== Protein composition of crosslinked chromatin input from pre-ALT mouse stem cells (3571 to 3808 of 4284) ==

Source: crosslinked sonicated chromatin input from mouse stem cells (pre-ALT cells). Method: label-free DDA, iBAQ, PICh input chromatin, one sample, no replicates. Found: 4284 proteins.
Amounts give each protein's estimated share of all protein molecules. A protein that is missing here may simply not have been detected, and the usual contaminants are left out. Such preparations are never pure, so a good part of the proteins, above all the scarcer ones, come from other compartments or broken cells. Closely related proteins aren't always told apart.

Med15 (Mediator of RNA polymerase II transcription subunit 15) [Q924H2]: 1.6 ppm, usual location: cytoplasm and nucleus; Rdh13 (Retinol dehydrogenase 13) [Q8CEE7]: 1.6 ppm, usual location: mitochondrion; Eef2k (Eukaryotic elongation factor 2 kinase) [O08796]: 1.6 ppm; Kdm6a (Lysine-specific demethylase 6A) [O70546]: 1.5 ppm, usual location: nucleus; Fgf4 (Fibroblast growth factor 4) [P11403]: 1.5 ppm, usual location: secreted; Iah1 (Isoamyl acetate-hydrolyzing esterase 1 homolog) [Q9DB29]: 1.5 ppm; Thumpd2 (U6 snRNA (guanine-N(2))-methyltransferase THUMPD2) [Q9CZB3]: 1.5 ppm, usual location: nucleus; Ptpn12 (Tyrosine-protein phosphatase non-receptor type 12) [P35831]: 1.5 ppm, usual location: cytoplasm and cell junction; Tes (Testin) [P47226]: 1.5 ppm, usual location: cytoplasm and cell junction; Src (Proto-oncogene tyrosine-protein kinase Src) [P05480]: 1.5 ppm, usual location: cell membrane and mitochondrion; Ulk1 (Serine/threonine-protein kinase ULK1) [O70405]: 1.5 ppm, usual location: cytoplasm and cytosol; Zbtb9 (Zinc finger and BTB domain-containing protein 9) [Q8CDC7]: 1.5 ppm, usual location: nucleus; Prkdc (DNA-dependent protein kinase catalytic subunit) [P97313]: 1.5 ppm, usual location: nucleus and nucleolus; Sec16a (Protein transport protein Sec16A) [E9QAT4]: 1.5 ppm, usual location: endoplasmic reticulum and Golgi; Emc3 (ER membrane protein complex subunit 3) [Q99KI3]: 1.5 ppm, usual location: endoplasmic reticulum; Kat8 (Histone acetyltransferase KAT8) [Q9D1P2]: 1.5 ppm, usual location: nucleus and chromosome; Aaas (Aladin) [P58742]: 1.5 ppm, usual location: nucleus and nuclear pore complex; Ptcd1 (Pentatricopeptide repeat-containing protein 1, mitochondrial) [Q8C2E4]: 1.5 ppm, usual location: mitochondrion; Zbtb11 (Zinc finger and BTB domain-containing protein 11) [G5E8B9]: 1.5 ppm, usual location: nucleus and nucleolus; Plekha5 (Pleckstrin homology domain containing, family A member 5) [E9Q6H8]: 1.5 ppm; Dag1 (Dystroglycan 1) [Q62165]: 1.5 ppm, usual location: secreted and extracellular space; Papss1 (Bifunctional 3'-phosphoadenosine 5'-phosphosulfate synthase 1) [Q60967]: 1.5 ppm; Ndrg3 (Protein NDRG3) [Q9QYF9]: 1.5 ppm; Eif2d (Eukaryotic translation initiation factor 2D) [Q61211]: 1.5 ppm, usual location: cytoplasm; Irf2bpl (Probable E3 ubiquitin-protein ligase IRF2BPL) [Q8K3X4]: 1.5 ppm, usual location: nucleus; Ccdc91 (Coiled-coil domain-containing protein 91) [Q9D8L5]: 1.5 ppm, usual location: membrane and Golgi; Mfn1 (Mitofusin-1) [Q811U4]: 1.5 ppm, usual location: mitochondrion.
Sars2 (Serine--tRNA ligase, mitochondrial) [Q9JJL8]: 1.5 ppm, usual location: mitochondrion; Kdm2a (Lysine-specific demethylase 2A) [P59997]: 1.5 ppm, usual location: nucleus and nucleoplasm; Polrmt (DNA-directed RNA polymerase, mitochondrial) [Q8BKF1]: 1.5 ppm, usual location: mitochondrion; Eme1 (Structure-specific endonuclease subunit EME1) [Q8BJW7]: 1.5 ppm, usual location: nucleus and nucleolus; Kdm4b (Lysine-specific demethylase 4B) [Q91VY5]: 1.5 ppm, usual location: nucleus; Gpatch4 (G patch domain-containing protein 4) [Q3TFK5]: 1.5 ppm; Mex3a (Mex3 RNA binding family member A) [G3UYU0]: 1.5 ppm; Iqgap3 (IQ motif containing GTPase activating protein 3) [F8VQ29]: 1.5 ppm; Casc3 (Protein CASC3) [Q8K3W3]: 1.5 ppm, usual location: cytoplasm and perinuclear region; Usp11 (Ubiquitin carboxyl-terminal hydrolase 11) [Q99K46]: 1.5 ppm, usual location: nucleus and cytoplasm; Gse1 (Genetic suppressor element 1) [Q3U3C9]: 1.5 ppm; Map4k5 (Mitogen-activated protein kinase kinase kinase kinase 5) [Q8BPM2]: 1.5 ppm, usual location: cytoplasm; Map2k6 (Dual specificity mitogen-activated protein kinase kinase 6) [P70236]: 1.5 ppm, usual location: nucleus and cytoplasm; Ascc3 (Activating signal cointegrator 1 complex subunit 3) [E9PZJ8]: 1.5 ppm, usual location: nucleus and cytoplasm; Fkbp11 (Peptidyl-prolyl cis-trans isomerase FKBP11) [Q9D1M7]: 1.4 ppm, usual location: membrane; Usp34 (Ubiquitin carboxyl-terminal hydrolase 34) [Q6ZQ93]: 1.4 ppm; Arid2 (AT-rich interactive domain-containing protein 2) [E9Q7E2]: 1.4 ppm, usual location: nucleus; Lsm2 (U6 snRNA-associated Sm-like protein LSm2) [O35900]: 1.4 ppm, usual location: nucleus; Ibtk (Inhibitor of Bruton tyrosine kinase) [Q6ZPR6]: 1.4 ppm, usual location: cytoplasm and membrane; Eif4g3 (Eukaryotic translation initiation factor 4 gamma 3) [Q80XI3]: 1.4 ppm; Parg (Poly(ADP-ribose) glycohydrolase) [O88622]: 1.4 ppm, usual location: nucleus; Rbm45 (RNA-binding protein 45) [Q8BHN5]: 1.4 ppm, usual location: cytoplasm and nucleus; Ccdc43 (Coiled-coil domain-containing protein 43) [Q9CR29]: 1.4 ppm; Vrk3 (Serine/threonine-protein kinase VRK3) [Q8K3G5]: 1.4 ppm, usual location: nucleus and cytoplasm; Rfx7 (DNA-binding protein RFX7) [F8VPJ6]: 1.4 ppm, usual location: nucleus; Derl1 (Derlin-1) [Q99J56]: 1.4 ppm, usual location: endoplasmic reticulum; Dus2 (tRNA-dihydrouridine(20) synthase [NAD(P)+]-like) [Q9D7B1]: 1.4 ppm, usual location: cytoplasm and endoplasmic reticulum.
Esrrb (Steroid hormone receptor ERR2) [Q61539]: 1.4 ppm, usual location: nucleus and cytoplasm; Gstm5 (Glutathione S-transferase Mu 5) [P48774]: 1.4 ppm, usual location: cytoplasm; Polr1a (DNA-directed RNA polymerase I subunit RPA1) [O35134]: 1.4 ppm, usual location: nucleus and nucleolus; Chmp5 (Charged multivesicular body protein 5) [Q9D7S9]: 1.4 ppm, usual location: cytoplasm and cytosol; Rbm33 (RNA-binding protein 33) [Q9CXK9]: 1.4 ppm, usual location: nucleus and cytoplasm; Rabgap1 (Rab GTPase-activating protein 1) [A2AWA9]: 1.4 ppm, usual location: cytoplasm and cytosol; Akt1 (RAC-alpha serine/threonine-protein kinase) [P31750]: 1.4 ppm, usual location: cytoplasm and nucleus; Tasor2 (Protein TASOR 2) [Q5DTT3]: 1.4 ppm; Dhx35 (Probable ATP-dependent RNA helicase DHX35) [A2ACQ1]: 1.4 ppm; Macroh2a2 (Core histone macro-H2A.2) [Q8CCK0]: 1.4 ppm, usual location: nucleus and chromosome; Dcaf11 (DDB1- and CUL4-associated factor 11) [Q91VU6]: 1.4 ppm; Mtmr12 (Myotubularin-related protein 12) [Q80TA6]: 1.4 ppm, usual location: cytoplasm and sarcoplasmic reticulum; Baz1a (Bromodomain adjacent to zinc finger domain protein 1A) [O88379]: 1.4 ppm, usual location: nucleus; Bap1 (Ubiquitin carboxyl-terminal hydrolase BAP1) [Q99PU7]: 1.4 ppm, usual location: cytoplasm and nucleus; Rpap3 (RNA polymerase II-associated protein 3) [Q9D706]: 1.4 ppm; Paxbp1 (PAX3- and PAX7-binding protein 1) [P58501]: 1.4 ppm, usual location: nucleus; Tsen34 (tRNA-splicing endonuclease subunit Sen34) [Q8BMZ5]: 1.4 ppm, usual location: nucleus and nucleolus; Pdxk (Pyridoxal kinase) [Q8K183]: 1.4 ppm, usual location: cytoplasm and cytosol; Znf771 (Zinc finger protein 771) [Q8BJ90]: 1.4 ppm, usual location: nucleus; Dlg3 (Disks large homolog 3) [P70175]: 1.4 ppm; Ncaph2 (Condensin-2 complex subunit H2) [Q8BSP2]: 1.4 ppm, usual location: nucleus; Pak4 (Serine/threonine-protein kinase PAK 4) [Q8BTW9]: 1.3 ppm, usual location: cytoplasm; Aff4 (AF4/FMR2 family member 4) [Q9ESC8]: 1.3 ppm, usual location: nucleus and chromosome; Zgpat (Zinc finger CCCH-type with G patch domain-containing protein) [Q8VDM1]: 1.3 ppm, usual location: nucleus; Cyp20a1 (Cytochrome P450 20A1) [Q8BKE6]: 1.3 ppm, usual location: membrane; Etv6 (Transcription factor ETV6) [P97360]: 1.3 ppm, usual location: nucleus; Itsn2 (Intersectin-2) [Q9Z0R6]: 1.3 ppm, usual location: cytoplasm.
Ccnt1 (Cyclin-T1) [Q9QWV9]: 1.3 ppm, usual location: nucleus; Ctdspl2 (CTD small phosphatase-like protein 2) [Q8BG15]: 1.3 ppm; Pik3cb (Phosphatidylinositol 4,5-bisphosphate 3-kinase catalytic subunit beta isoform) [Q8BTI9]: 1.3 ppm, usual location: cytoplasm and nucleus; Epc1 (Enhancer of polycomb homolog 1) [Q8C9X6]: 1.3 ppm, usual location: nucleus and cytoplasm; Bag3 (BAG family molecular chaperone regulator 3) [Q9JLV1]: 1.3 ppm, usual location: nucleus and cytoplasm; Npl (N-acetylneuraminate lyase) [Q9DCJ9]: 1.3 ppm, usual location: cytoplasm; Luzp1 (Leucine zipper protein 1) [Q8R4U7]: 1.3 ppm, usual location: cytoplasm and cytoskeleton; Cenpk (Centromere protein K) [Q9ESN5]: 1.3 ppm, usual location: nucleus and chromosome; Hmga2 (High mobility group protein HMGI-C) [P52927]: 1.3 ppm, usual location: nucleus; Mcm10 (Protein MCM10 homolog) [Q0VBD2]: 1.3 ppm, usual location: nucleus; Peg3 (Paternally-expressed gene 3 protein) [Q3URU2]: 1.3 ppm, usual location: nucleus and cytoplasm; Mtpn (Myotrophin) [P62774]: 1.3 ppm, usual location: cytoplasm and nucleus; Ada (Adenosine deaminase) [P03958]: 1.3 ppm, usual location: cell membrane and cell junction; Urb1 (Nucleolar pre-ribosomal-associated protein 1) [Q571H0]: 1.3 ppm, usual location: nucleus and nucleolus; Kdm5a (Lysine-specific demethylase 5A) [Q3UXZ9]: 1.3 ppm, usual location: nucleus and nucleolus; Bckdhb (2-oxoisovalerate dehydrogenase subunit beta, mitochondrial) [Q6P3A8]: 1.3 ppm, usual location: mitochondrion; Inpp5b (Type II inositol 1,4,5-trisphosphate 5-phosphatase) [Q8K337]: 1.3 ppm, usual location: cytoplasm and cytosol; Ints6 (Integrator complex subunit 6) [Q6PCM2]: 1.3 ppm, usual location: nucleus and chromosome; Aplf (Aprataxin and PNK-like factor) [Q9D842]: 1.3 ppm, usual location: nucleus and chromosome; Ncor2 (Nuclear receptor corepressor 2) [Q9WU42]: 1.3 ppm, usual location: nucleus; Hectd3 (E3 ubiquitin-protein ligase HECTD3) [Q3U487]: 1.3 ppm, usual location: cytoplasm and perinuclear region; Cdk12 (Cyclin-dependent kinase 12) [Q14AX6]: 1.3 ppm, usual location: nucleus; Sepsecs (O-phosphoseryl-tRNA(Sec) selenium transferase) [Q6P6M7]: 1.3 ppm, usual location: cytoplasm; Mical3 ([F-actin]-monooxygenase MICAL3) [Q8CJ19]: 1.3 ppm, usual location: cytoplasm and cell cortex; Gpc4 (Glypican-4) [P51655]: 1.3 ppm, usual location: cell membrane and secreted; Tubgcp4 (Gamma-tubulin complex component 4) [Q9D4F8]: 1.3 ppm, usual location: cytoplasm and cytoskeleton; Mtbp (Mdm2-binding protein) [Q8BJS8]: 1.3 ppm.
Ydjc (Carbohydrate deacetylase) [Q14BV6]: 1.3 ppm; Soat1 (Sterol O-acyltransferase 1) [Q61263]: 1.3 ppm, usual location: endoplasmic reticulum; Tbc1d22b (TBC1 domain family, member 22B) [Q80VE5]: 1.2 ppm; Tkfc (Triokinase/FMN cyclase) [Q8VC30]: 1.2 ppm; Emc1 (ER membrane protein complex subunit 1) [Q8C7X2]: 1.2 ppm, usual location: endoplasmic reticulum; Chka (Choline kinase alpha) [O54804]: 1.2 ppm, usual location: cytoplasm and cytosol; Dock7 (Dedicator of cytokinesis protein 7) [Q8R1A4]: 1.2 ppm, usual location: cell projection and axon; Hspa2 (Heat shock-related 70 kDa protein 2) [P17156]: 1.2 ppm, usual location: cytoplasm and cytoskeleton; Lrrc42 (Leucine-rich repeat-containing protein 42) [Q8R2U7]: 1.2 ppm; Serpinb6c (Serine (or cysteine) peptidase inhibitor, clade B, member 6c) [W4VSP4]: 1.2 ppm; Cep41 (Centrosomal protein of 41 kDa) [Q99NF3]: 1.2 ppm, usual location: cytoplasm and cytoskeleton; Nmnat1 (Nicotinamide/nicotinic acid mononucleotide adenylyltransferase 1) [Q9EPA7]: 1.2 ppm, usual location: nucleus and cytoplasm; Fbxo5 (F-box only protein 5) [Q7TSG3]: 1.2 ppm, usual location: nucleus and cytoplasm; Zfp62 (Zinc finger protein 62) [Q8C827]: 1.2 ppm, usual location: nucleus; Hus1 (Checkpoint protein HUS1) [Q8BQY8]: 1.2 ppm, usual location: nucleus and cytoplasm; Otud5 (OTU domain-containing protein 5) [Q3U2S4]: 1.2 ppm, usual location: nucleus; Mideas (Mitotic deacetylase associated SANT domain protein) [E9Q2I4]: 1.2 ppm; Mettl6 (tRNA N(3)-cytidine methyltransferase METTL6) [Q8BVH9]: 1.2 ppm, usual location: cytoplasm and nucleus; Nufip1 (FMR1-interacting protein NUFIP1) [Q9QXX8]: 1.2 ppm, usual location: nucleus; Nid1 (Nidogen-1) [P10493]: 1.2 ppm, usual location: secreted and extracellular space; Anapc1 (Anaphase-promoting complex subunit 1) [P53995]: 1.2 ppm; Aldh5a1 (Succinate-semialdehyde dehydrogenase, mitochondrial) [Q8BWF0]: 1.2 ppm, usual location: mitochondrion; Chchd2 (Coiled-coil-helix-coiled-coil-helix domain-containing protein 2) [Q9D1L0]: 1.2 ppm, usual location: nucleus and mitochondrion; Rnf114 (E3 ubiquitin-protein ligase RNF114) [Q9ET26]: 1.2 ppm, usual location: cytoplasm and nucleus; Brca1 (Breast cancer type 1 susceptibility protein homolog) [P48754]: 1.2 ppm, usual location: nucleus and chromosome; Taf1b (TATA box-binding protein-associated factor RNA polymerase I subunit B) [P97358]: 1.2 ppm, usual location: nucleus and nucleolus; FPPCON_Streptavidin: 1.2 ppm.
Utp3 (Something about silencing protein 10) [Q9JI13]: 1.2 ppm, usual location: nucleus and nucleolus; Fastkd2 (FAST kinase domain-containing protein 2, mitochondrial) [Q922E6]: 1.2 ppm, usual location: mitochondrion; Nr2c1 (Nuclear receptor subfamily 2 group C member 1) [Q505F1]: 1.2 ppm, usual location: nucleus and pml body; Gpkow (G-patch domain and KOW motifs-containing protein) [Q56A08]: 1.2 ppm, usual location: nucleus; Syn1 (Synapsin-1) [O88935]: 1.2 ppm, usual location: synapse and Golgi; Nav1 (Neuron navigator 1) [Q8CH77]: 1.1 ppm, usual location: cytoplasm and cytoskeleton; Mcrip1 (Mapk-regulated corepressor-interacting protein 1) [Q3UGS4]: 1.1 ppm, usual location: nucleus and cytoplasm; Golph3l (Golgi phosphoprotein 3-like) [Q8R088]: 1.1 ppm, usual location: Golgi; Dgka (Diacylglycerol kinase alpha) [O88673]: 1.1 ppm, usual location: cytoplasm and cytosol; Jund (Transcription factor JunD) [P15066]: 1.1 ppm, usual location: nucleus; Smc6 (Structural maintenance of chromosomes protein 6) [Q924W5]: 1.1 ppm, usual location: nucleus and chromosome; Ergic2 (Endoplasmic reticulum-Golgi intermediate compartment protein 2) [Q9CR89]: 1.1 ppm, usual location: endoplasmic reticulum and Golgi; Fn3krp (Ketosamine-3-kinase) [Q8K274]: 1.1 ppm; Wdfy1 (WD repeat and FYVE domain-containing protein 1) [E9Q4P1]: 1.1 ppm, usual location: early endosome; Tsen2 (tRNA-splicing endonuclease subunit Sen2) [Q6P7W5]: 1.1 ppm, usual location: nucleus and nucleolus; Cog5 (Conserved oligomeric Golgi complex subunit 5) [Q8C0L8]: 1.1 ppm, usual location: cytoplasm and cytosol; Saal1 (Protein SAAL1) [Q9D2C2]: 1.1 ppm, usual location: nucleus; Uba5 (Ubiquitin-like modifier-activating enzyme 5) [Q8VE47]: 1.1 ppm, usual location: cytoplasm and nucleus; Dst (Dystonin) [Q91ZU6]: 1.1 ppm, usual location: cytoplasm and cytoskeleton; Zic3/Zic1 (Zinc finger protein ZIC 3) [Q62521]: 1.1 ppm, usual location: nucleus and cytoplasm; Rhpn2 (Rhophilin-2) [Q8BWR8]: 1.1 ppm, usual location: cytoplasm and perinuclear region; Hdac2 (Histone deacetylase 2) [P70288]: 1.1 ppm, usual location: nucleus and cytoplasm; Kat5 (Histone acetyltransferase KAT5) [Q8CHK4]: 1.1 ppm, usual location: nucleus and chromosome; Rbbp9 (Serine hydrolase RBBP9) [O88851]: 1.1 ppm; Cdc42bpb (Serine/threonine-protein kinase MRCK beta) [Q7TT50]: 1.1 ppm, usual location: cytoplasm and cell membrane; Usp4 (Ubiquitin carboxyl-terminal hydrolase 4) [P35123]: 1.1 ppm, usual location: cytoplasm and nucleus; Aimp2 (Aminoacyl tRNA synthase complex-interacting multifunctional protein 2) [Q8R010]: 1.1 ppm, usual location: cytoplasm and cytosol.
Vps52 (Vacuolar protein sorting-associated protein 52 homolog) [Q8C754]: 1.1 ppm, usual location: Golgi and endosome membrane; Plxna1 (Plexin-A1) [P70206]: 1.1 ppm, usual location: cell membrane; Myo1e (Unconventional myosin-Ie) [E9Q634]: 1.1 ppm, usual location: cytoplasm and cell junction; Dbf4 (Protein DBF4 homolog A) [Q9QZ41]: 1.1 ppm, usual location: nucleus; Knop1 (Lysine-rich nucleolar protein 1) [Q9Z2Q2]: 1.1 ppm, usual location: nucleus and nucleolus; Chd7 (Chromodomain-helicase-DNA-binding protein 7) [A2AJK6]: 1.1 ppm, usual location: nucleus; Trim27 (Zinc finger protein RFP) [Q62158]: 1.1 ppm, usual location: nucleus and cytoplasm; LRWD1 (Leucine-rich repeat and WD repeat-containing protein 1) [Q8BUI3]: 1.1 ppm, usual location: nucleus and chromosome; Map1a (Microtubule-associated protein 1A) [Q9QYR6]: 1.1 ppm, usual location: cytoplasm and cytoskeleton; Brd8 (Bromodomain-containing protein 8) [Q8R3B7]: 1.1 ppm, usual location: nucleus; Parp2 (Poly [ADP-ribose] polymerase 2) [O88554]: 1.1 ppm, usual location: nucleus and chromosome; Rcor1 (REST corepressor 1) [Q8CFE3]: 1.1 ppm, usual location: nucleus; Eif4enif1 (Eukaryotic translation initiation factor 4E transporter) [Q9EST3]: 1.1 ppm, usual location: cytoplasm and nucleus; Smg8 (Nonsense-mediated mRNA decay factor SMG8) [Q8VE18]: 1.1 ppm; Wdr73 (Integrator complex assembly factor WDR73) [Q9CWR1]: 1 ppm, usual location: cytoplasm and cytoskeleton; Scaf11 (SR-related CTD-associated factor 11) [E9PZM7]: 1 ppm; Akap13 (A-kinase anchor protein 13) [E9Q394]: 1 ppm, usual location: cytoplasm and cytosol; Znf106 (Zinc finger protein 106) [O88466]: 1 ppm, usual location: nucleus and nucleolus; Fam83b (Protein FAM83B) [Q0VBM2]: 1 ppm, usual location: cytoplasm and membrane; Pigs (GPI-anchor transamidase component PIGS) [Q6PD26]: 1 ppm, usual location: endoplasmic reticulum; Itch (E3 ubiquitin-protein ligase Itchy) [Q8C863]: 1 ppm, usual location: cell membrane and cytoplasm; Cdca8 (Borealin) [Q8BHX3]: 1 ppm, usual location: nucleus and nucleolus; Arid4b (AT-rich interactive domain-containing protein 4B) [A2CG63]: 1 ppm, usual location: nucleus; Jmjd1c (Probable JmjC domain-containing histone demethylation protein 2C) [Q69ZK6]: 1 ppm, usual location: nucleus; Dhx40 (Probable ATP-dependent RNA helicase DHX40) [Q6PE54]: 1 ppm; Lig4 (DNA ligase 4) [Q8BTF7]: 1 ppm, usual location: nucleus; Ppp4r3b (Serine/threonine-protein phosphatase 4 regulatory subunit 3B) [Q922R5]: 0.98 ppm, usual location: cytoplasm and cytoskeleton.
Dynll1 (Dynein light chain 1, cytoplasmic) [P63168]: 0.98 ppm, usual location: cytoplasm and cytoskeleton; Hip1 (Huntingtin-interacting protein 1) [Q8VD75]: 0.98 ppm, usual location: cytoplasm and nucleus; Tmf1 (TATA element modulatory factor) [B9EKI3]: 0.98 ppm, usual location: cytoplasm and nucleus; Brd9 (Bromodomain-containing protein 9) [Q3UQU0]: 0.98 ppm, usual location: nucleus; Wdr47 (WD repeat-containing protein 47) [Q8CGF6]: 0.98 ppm, usual location: cytoplasm and cytoskeleton; Mlh1 (DNA mismatch repair protein Mlh1) [Q9JK91]: 0.98 ppm, usual location: nucleus and chromosome; Haspin (Serine/threonine-protein kinase haspin) [Q9Z0R0]: 0.97 ppm, usual location: nucleus and chromosome; P4ha2 (Prolyl 4-hydroxylase subunit alpha-2) [Q60716]: 0.97 ppm, usual location: endoplasmic reticulum; Fam50a (Protein FAM50A) [Q9WV03]: 0.97 ppm, usual location: nucleus; Net1 (Neuroepithelial cell-transforming gene 1 protein) [Q9Z206]: 0.97 ppm, usual location: cytoplasm and nucleus; Ctnnal1 (Alpha-catulin) [O88327]: 0.97 ppm, usual location: cytoplasm and cytoskeleton; Map4k3 (Mitogen-activated protein kinase kinase kinase kinase 3) [Q99JP0]: 0.97 ppm; Lnpk (Endoplasmic reticulum junction formation protein lunapark) [Q7TQ95]: 0.96 ppm, usual location: endoplasmic reticulum; Eya3 (Protein phosphatase EYA3) [P97480]: 0.96 ppm, usual location: cytoplasm and nucleus; Arid4a (AT-rich interactive domain-containing protein 4A) [F8VPQ2]: 0.96 ppm, usual location: nucleus; Thoc7 (THO complex subunit 7 homolog) [Q7TMY4]: 0.96 ppm, usual location: cytoplasm and nucleus; Atg101 (Autophagy-related protein 101) [Q9D8Z6]: 0.96 ppm, usual location: cytoplasm and preautophagosomal structure; Gigyf1 (GRB10-interacting GYF protein 1) [Q99MR1]: 0.95 ppm; Emsy (BRCA2-interacting transcriptional repressor EMSY) [Q8BMB0]: 0.94 ppm, usual location: nucleus; Mier1 (Mesoderm induction early response protein 1) [Q5UAK0]: 0.94 ppm, usual location: nucleus; Itga3 (Integrin alpha-3) [Q62470]: 0.94 ppm, usual location: cell membrane and cell projection; Capg (Macrophage-capping protein) [P24452]: 0.93 ppm, usual location: nucleus and cytoplasm; Nr2f6 (Nuclear receptor subfamily 2 group F member 6) [P43136]: 0.93 ppm, usual location: nucleus; Znf568 (Zinc finger protein 568) [E9PYI1]: 0.93 ppm, usual location: nucleus; Myo18a (Unconventional myosin-XVIIIa) [Q9JMH9]: 0.93 ppm, usual location: Golgi and cytoplasm; Sgo1 (Shugoshin 1) [Q9CXH7]: 0.92 ppm, usual location: nucleus and chromosome; Rsbn1l (Round spermatid basic protein 1-like) [D3Z0K6]: 0.92 ppm.
Zscan21 (Zinc finger and SCAN domain-containing protein 21) [Q07231]: 0.92 ppm, usual location: nucleus; Znf451 (E3 SUMO-protein ligase ZNF451) [Q8C0P7]: 0.92 ppm, usual location: nucleus and pml body; N4bp2 (NEDD4-binding protein 2-like 2) [F8VQG7]: 0.92 ppm; Ccdc102a (Coiled-coil domain-containing protein 102A) [Q3TMW1]: 0.92 ppm; Hacd3 (Very-long-chain (3R)-3-hydroxyacyl-CoA dehydratase 3) [Q8K2C9]: 0.91 ppm, usual location: endoplasmic reticulum; Sbno2 (Protein strawberry notch homolog 2) [Q7TNB8]: 0.91 ppm; Cul7 (Cullin-7) [Q8VE73]: 0.91 ppm, usual location: cytoplasm and cytoskeleton; Wee1 (Wee1-like protein kinase) [P47810]: 0.91 ppm, usual location: nucleus; Aasdhppt (L-aminoadipate-semialdehyde dehydrogenase-phosphopantetheinyl transferase) [Q9CQF6]: 0.91 ppm, usual location: cytoplasm and cytosol; Kdm2b (Lysine-specific demethylase 2B) [Q6P1G2]: 0.9 ppm, usual location: nucleus and nucleolus; Nrde2 (Nuclear exosome regulator NRDE2) [Q80XC6]: 0.89 ppm, usual location: nucleus and nucleolus; Ccdc88c (Protein Daple) [Q6VGS5]: 0.89 ppm, usual location: cytoplasm and cell junction; Dync2li1 (Cytoplasmic dynein 2 light intermediate chain 1) [Q8K0T2]: 0.89 ppm, usual location: cytoplasm and cell projection; Pyroxd1 (Pyridine nucleotide-disulfide oxidoreductase domain-containing protein 1) [Q3TMV7]: 0.88 ppm, usual location: nucleus and cytoplasm; Lama5 (Laminin subunit alpha-5) [Q61001]: 0.88 ppm, usual location: secreted and extracellular space; Bud13 (BUD13 homolog) [Q8R149]: 0.87 ppm, usual location: nucleus; Uba1y (Ubiquitin-like modifier-activating enzyme 1 Y) [P31254]: 0.87 ppm; Abt1 (Activator of basal transcription 1) [Q9QYL7]: 0.87 ppm, usual location: nucleus and nucleolus; Dot1l (Histone-lysine N-methyltransferase, H3 lysine-79 specific) [Q6XZL8]: 0.87 ppm; Ddx51 (ATP-dependent RNA helicase DDX51) [Q6P9R1]: 0.86 ppm, usual location: nucleus and nucleolus; Triobp (TRIO and F-actin-binding protein) [Q99KW3]: 0.86 ppm, usual location: nucleus and cytoplasm; Sestd1 (SEC14 domain and spectrin repeat-containing protein 1) [Q80UK0]: 0.86 ppm.